RGD1563349 Endosome-lysosome associated apoptosis and autophagy regulator family member 2 in Rattus norvegicus [F1M4B6]

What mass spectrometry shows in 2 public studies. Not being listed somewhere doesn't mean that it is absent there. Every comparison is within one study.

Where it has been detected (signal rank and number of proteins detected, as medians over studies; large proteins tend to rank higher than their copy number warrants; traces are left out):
- oligodendrocyte precursor cells: rank 1200 of 3400 (1 study)
- neurointermediate lobe of pituitary: rank 2600 of 7800 (1 study)

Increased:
- 6 days of differentiation vs undifferentiated, in primary oligodendrocyte precursor cells from neonatal rat cortex, differentiated in culture: 1.7-fold (n=2)